## Metabolites in wild-type Saccharomyces cerevisiae cells grown in synthetic complete medium

Whole yeast cells carrying wild-type histone H3 were grown in synthetic complete medium, and small polar metabolites were extracted in cold methanol and measured by hydrophilic interaction LC-MS. This strain is the reference for comparisons with histone H3 point mutants, which probe the copper-reducing activity of histone H3, and with a glutathione-deficient strain.

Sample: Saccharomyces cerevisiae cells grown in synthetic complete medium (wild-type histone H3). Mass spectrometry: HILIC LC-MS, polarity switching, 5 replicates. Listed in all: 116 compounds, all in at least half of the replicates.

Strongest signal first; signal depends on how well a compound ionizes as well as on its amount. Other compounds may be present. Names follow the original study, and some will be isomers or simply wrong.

| Rank | Metabolite |
| --- | --- |
| 1 | Glutamic acid |
| 2 | Lysine |
| 3 | Arginine |
| 4 | Aspartic acid |
| 5 | Proline |
| 6 | Glutamine |
| 7 | Palmitic acid |
| 8 | Glutathione |
| 9 | Histidine |
| 10 | Threonine |
| 11 | Methionine |
| 12 | Leucine or Isoleucine |
| 13 | Succinic acid |
| 14 | Phenylalanine |
| 15 | Stearic acid |
| 16 | Malic acid |
| 17 | N-Acetylglutamic acid |
| 18 | Citric acid or Isocitric acid |
| 19 | Valine |
| 20 | AMP |
| 21 | Citrulline |
| 22 | Tyrosine |
| 23 | Asparagine |
| 24 | Alanine |
| 25 | Cystathionine |
| 26 | Sorbitol |
| 27 | Oleic acid |
| 28 | Inosine |
| 29 | GABA |
| 30 | Serine |
| 31 | Myristic acid |
| 32 | Tryptophan |
| 33 | Glucose |
| 34 | Glycerophosphocholine |
| 35 | Methionine sulfoxide |
| 36 | UDP-N-acetylglucosamine |
| 37 | Lauric acid |
| 38 | NAD+ |
| 39 | Pyruvic acid |
| 40 | UMP |
| 41 | Lactic acid |
| 42 | Adenosine |
| 43 | UDP |
| 44 | Ornithine |
| 45 | 2-Oxoglutaric acid |
| 46 | Orotic acid |
| 47 | cis-Aconitic acid |
| 48 | NADH |
| 49 | Saccharopine |
| 50 | Glutathione disulfide |
| 51 | Fumaric acid |
| 52 | Choline |
| 53 | N6,N6,N6-Trimethyllysine |
| 54 | 5'-Methylthioadenosine |
| 55 | ADP |
| 56 | 2-Hydroxyglutaric acid |
| 57 | Nicotinamide |
| 58 | Argininosuccinic acid |
| 59 | Fructose 1-phosphate |
| 60 | Dihydroxyacetone phosphate |
| 61 | Phosphoglyceric acid |
| 62 | Betaine |
| 63 | GMP |
| 64 | PE |
| 65 | Glycerol 3-phosphate |
| 66 | S-Adenosylhomocysteine |
| 67 | UTP |
| 68 | Xylulose |
| 69 | ATP |
| 70 | Glycine |
| 71 | Kynurenine |
| 72 | Phosphocholine |
| 73 | 6-Phosphogluconic acid |
| 74 | S-Adenosylmethionine |
| 75 | Quinolinic acid |
| 76 | Cytidine |
| 77 | Dihydroorotic acid |
| 78 | Guanosine |
| 79 | CDP |
| 80 | Pentose phosphate |
| 81 | Fructose 1,6-bisphosphate |
| 82 | Phosphoenolpyruvic acid |
| 83 | CMP |
| 84 | dTMP |
| 85 | Carbamoylaspartic acid |
| 86 | Phosphate |
| 87 | S-(1,2-Dicarboxyethyl)glutathione |
| 88 | GDP |
| 89 | Carnitine |
| 90 | Arachidic acid |
| 91 | Sedoheptulose 7-phosphate |
| 92 | FAICAR |
| 93 | CDP-ethanolamine |
| 94 | CAR 2:0 |
| 95 | CoA |
| 96 | N-Acetylglucosamine phosphate |
| 97 | gamma-Butyrobetaine |
| 98 | IMP |
| 99 | Phosphoethanolamine |
| 100 | Picolinic acid |
| 101 | CTP |
| 102 | GTP |
| 103 | Acetyl-CoA |
| 104 | FGAR |
| 105 | Fructose |
| 106 | Erythrose 4-phosphate |
| 107 | dTTP |
| 108 | NADP+ |
| 109 | CDP-choline |
| 110 | S-(2-Succinyl)cysteine |
| 111 | Phosphoserine |
| 112 | Riboflavin |
| 113 | Phosphoribosylamine |
| 114 | Glycineamide ribonucleotide |
| 115 | dCTP |
| 116 | NADPH |

Free amino acids lead the list, with glutamic acid well ahead of the rest, which fits the large amino acid pools yeast keeps in its cytosol and vacuole. Glutathione ranks high, as expected for the main thiol redox buffer of yeast. Free fatty acids such as palmitic and stearic acid also rank high, but their signal in a methanol extract may partly reflect lipid carry-over or background.